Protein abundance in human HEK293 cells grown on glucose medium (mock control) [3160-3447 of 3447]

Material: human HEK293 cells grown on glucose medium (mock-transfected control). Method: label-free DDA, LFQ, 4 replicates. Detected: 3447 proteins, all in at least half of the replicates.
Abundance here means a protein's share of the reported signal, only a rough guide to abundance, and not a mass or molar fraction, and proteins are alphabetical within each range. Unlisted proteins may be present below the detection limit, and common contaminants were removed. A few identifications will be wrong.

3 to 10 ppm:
Gene,Accession
ABHD12,Q8N2K0
ACSS1,Q9NUB1
ACTR8,Q9H981
ADD2,P35612
AFG2B,Q9BVQ7
AGPAT3,Q9NRZ7
AIDA,Q96BJ3
ANAPC2,Q9UJX6
ANXA1,P04083
AP3M2,P53677
APOOL,Q6UXV4
ARHGAP35,Q9NRY4
ASDURF,L0R819
ASF1B,Q9NVP2
ASRGL1,Q7L266
ATP11C,Q8NB49
ATRX,P46100
BAIAP2,Q9UQB8
BCOR,Q6W2J9
BLOC1S2,Q6QNY1
BPHL,Q86WA6
BRD1,O95696
BUD23,O43709
C11orf54,Q9H0W9
C19orf25,Q9UFG5
CCDC134,Q9H6E4
CCDC59,Q9P031
CD320,Q9NPF0
CDC45,O75419
CDCA7L,Q96GN5
CDK5RAP1,Q96SZ6
CEP41,Q9BYV8
CHAC2,Q8WUX2
CHD1L,Q86WJ1
CHD3,Q12873
CHMP1A,Q9HD42
CHMP5,Q9NZZ3
CHUK,O15111
CIAO2B,Q9Y3D0
CMC1,Q7Z7K0
CNOT11,Q9UKZ1
COMMD3,Q9UBI1
COMMD4,Q9H0A8
COMTD1,Q86VU5
CRELD2,Q6UXH1
CTDP1,Q9Y5B0
CTSZ,Q9UBR2
CYB5R4,Q7L1T6
CYFIP2,Q96F07
DCAKD,Q8WVC6
DCTN5,Q9BTE1
DDX11/DDX11L8,Q96FC9
DDX31,Q9H8H2
DENND10/DENND10P1,Q8TCE6
DHODH,Q02127
DLG1,Q12959
DMAP1,Q9NPF5
DNAJC1,Q96KC8
DNAJC19,Q96DA6
DUS3L,Q96G46
DYRK1A/DYRK1B,Q13627
ECE1,P42892
EEFSEC,P57772
EIF1AD,Q8N9N8
EIF4E2,O60573
ELOVL1,Q9BW60
EP400,Q96L91
ERAL1,O75616
ERC1,Q8IUD2
ERCC3,P19447
ERCC6L,Q2NKX8
ERICH1,Q86X53
EXOC8,Q8IYI6
F11R,Q9Y624
FADD,Q13158
FAM111B,Q6SJ93
FAM91A1,Q658Y4
FARP1,Q9Y4F1
FCF1,Q9Y324
GBE1,Q04446
GEMIN2,O14893
GET4,Q7L5D6
GNB1L,Q9BYB4
GRPEL2,Q8TAA5
GSE1,Q14687
GSK3B,P49841
GTF2H2C/GTF2H2,Q6P1K8
GTPBP3,Q969Y2
GUSB,P08236
HAUS3,Q68CZ6
HDHD2,Q9H0R4
HIP1R,O75146
HMCES,Q96FZ2
HMG20A,Q9NP66
HSPB1,P04792
IGF1R,P08069
IMP3,Q9NV31
INTS7,Q9NVH2
INTS9,Q9NV88
ISCA1,Q9BUE6
ISY1,Q9ULR0
KIAA2013,Q8IYS2
LAMTOR2,Q9Y2Q5
LANCL2,Q9NS86
LIMD2,Q9BT23
LNPK,Q9C0E8
LUZP1,Q86V48
LXN,Q9BS40
LYRM4,Q9HD34
LZTFL1,Q9NQ48
MAEA,Q7L5Y9
MAGT1,Q9H0U3
MAIP1,Q8WWC4
MAP2K6,P52564
MAP3K7,O43318
MAPK14,Q16539
MARK3,P27448
MECP2,P51608
MED24,O75448
MED27,Q6P2C8
MICU1,Q9BPX6
MKLN1,Q9UL63
MOCS3,O95396
MRPL51,Q4U2R6
MTHFS,P49914
MTRR,Q9UBK8
MVD,P53602
MXRA7,P84157
NAA16,Q6N069
NDC80,O14777
NKTR,P30414
NOL8,Q76FK4
NPC2,P61916
NSD3,Q9BZ95
NSMCE4A,Q9NXX6
NSUN6,Q8TEA1
NT5C3B,Q969T7
NTHL1,P78549
NUB1,Q9Y5A7
NUBP2,Q9Y5Y2
NUBPL,Q8TB37
NUDT10/NUDT11,Q8NFP7
NUFIP1,Q9UHK0
OBSL1,O75147
OTUD5,Q96G74
OTULIN,Q96BN8
P4HA2,O15460
PALD1,Q9ULE6
PARG,Q86W56
PARP2,Q9UGN5
PCYT2,Q99447
PDCD2,Q16342
PDLIM7,Q9NR12
PDRG1,Q9NUG6
PGGT1B,P53609
PGRMC2,O15173
PI4K2A,Q9BTU6
PI4KA,P42356
PIK3C3,Q8NEB9
PIK3R4,Q99570
PKN3,Q6P5Z2
PLEKHF1,Q96S99
PLOD2,O00469
POLD3,Q15054
POLR1F,Q3B726
POP7,O75817
PPIC,P45877
PPIL2,Q13356
PPP2R5C,Q13362
PPP6R1,Q9UPN7
PRCP,P42785
PRKAR2B,P31323
PRKCD,Q05655
PRMT3,O60678
PRMT7,Q9NVM4
RAB34,Q9BZG1
RABIF,P47224
RBM45,Q8IUH3
RBMX2,Q9Y388
RDH14,Q9HBH5
RGS10,O43665
RIC8A,Q9NPQ8
RINT1,Q6NUQ1
RMDN1,Q96DB5
RNF126,Q9BV68
RNF5,Q99942
RPAP1,Q9BWH6
RPP21,Q9H633
RPS6KB1,P23443
RPTOR,Q8N122
RRAS2,P62070
SBNO1,A3KN83
SEC24D,O94855
SHOC2,Q9UQ13
SLC25A19,Q9HC21
SMARCA1,P28370
SMPD4,Q9NXE4
SNAP29,O95721
SPAG5,Q96R06
SPOUT1,Q5T280
SPR,P35270
STEEP1,Q9H5V9
STX8,Q9UNK0
SZRD1,Q7Z422
TAF10,Q12962
TARBP1,Q13395
TBC1D9B,Q66K14
TDP1,Q9NUW8
TERF2,Q15554
TEX30,Q5JUR7
THEM6,Q8WUY1
THYN1,Q9P016
TIA1,P31483
TIMM17B,O60830
TMED1,Q13445
TMEM11,P17152
TMEM87A,Q8NBN3
TOE1,Q96GM8
TOR1A,O14656
TPP1,O14773
TPRKB,Q9Y3C4
TRAPPC1,Q9Y5R8
TRMU,O75648
TSC22D1,Q15714
TSSC4,Q9Y5U2
TTC33,Q6PID6
TUBGCP4,Q9UGJ1
TUT7,Q5VYS8
UBE2Q1,Q7Z7E8
UBE2R2,Q712K3
UFSP2,Q9NUQ7
UHRF2,Q96PU4
URM1,Q9BTM9
USF2,Q15853
VARS2,Q5ST30
VPS18,Q9P253
VPS26B,Q4G0F5
VPS26C,O14972
VWA8,A3KMH1
WDR45B,Q5MNZ6
XPNPEP3,Q9NQH7
XRCC4,Q13426
XRN1,Q8IZH2
YEATS4,O95619
YIPF5,Q969M3
ZNF451,Q9Y4E5
ZNF512B,Q96KM6
ZNF687,Q8N1G0
ZNHIT6,Q9NWK9

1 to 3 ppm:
Symbol,Accession
ABCC4,O15439
ACBD6,Q9BR61
ANKRD52,Q8NB46
AP3S2,P59780
ATG2B,Q96BY7
CALCOCO2,Q13137
CRCP,O75575
EAPP,Q56P03
ENPP4,Q9Y6X5
ESPL1,Q14674
ETHE1,O95571
FAM120B,Q96EK7
GPX8,Q8TED1
GTF2H3,Q13889
GXYLT1,Q4G148
INTS11,Q5TA45
L3MBTL2,Q969R5
LRCH3,Q96II8
LSM1,O15116
MED20,Q9H944
MTMR6,Q9Y217
OMA1,Q96E52
PDZD8,Q8NEN9
PRXL2B,Q8TBF2
RAB6B,Q9NRW1
RTL8C/RTL8B/RTL8A,A6ZKI3
SATB2,Q9UPW6
SCRN3,Q0VDG4
SLAIN2,Q9P270
SLC5A6,Q9Y289
STAM2,O75886
SUDS3,Q9H7L9
TAB1,Q15750
TACC1,O75410
TADA3,O75528
TAF5L,O75529
TAF6L,Q9Y6J9
TDRD3,Q9H7E2
THAP11,Q96EK4